Title: Cationic liver metabolites in Pnpla7-knockout versus wild-type mice

PNPLA7 is a lysophospholipase in the liver. It works after the phospholipase PNPLA8 to break phosphatidylcholine down to glycerophosphocholine, which can then release choline. That choline can be oxidised to betaine, which donates methyl groups to regenerate methionine and S-adenosylmethionine. Livers from 6-week-old Pnpla7-knockout and wild-type C57BL/6N mice were perfused with saline, and water-soluble metabolites were measured by capillary electrophoresis–mass spectrometry in positive ion mode.

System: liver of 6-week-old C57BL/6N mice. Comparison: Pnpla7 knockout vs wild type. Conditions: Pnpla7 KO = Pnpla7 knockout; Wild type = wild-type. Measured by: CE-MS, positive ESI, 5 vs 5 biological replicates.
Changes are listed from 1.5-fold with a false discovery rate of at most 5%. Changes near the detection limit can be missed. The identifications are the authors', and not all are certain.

Of 128 compounds tested, 1 was higher and 3 lower in “Pnpla7 KO” than in “Wild type”.

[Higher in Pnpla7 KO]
{"molecule": "Putrescine", "fold_change": "7.5-fold", "q": 0.001}

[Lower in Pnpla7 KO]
{"molecule": "Glycerophosphocholine", "fold_change": "11-fold", "q": 0.001}
{"molecule": "Thiamine", "fold_change": "3.9-fold", "q": 0.02}
{"molecule": "Choline", "fold_change": "1.7-fold", "q": 0.02}

Glycerophosphocholine falls about 11-fold and choline is also lower in the knockout, consistent with loss of the lysophospholipase step that produces glycerophosphocholine from membrane phosphatidylcholine. Putrescine rises about 7.5-fold and thiamine falls about 4-fold.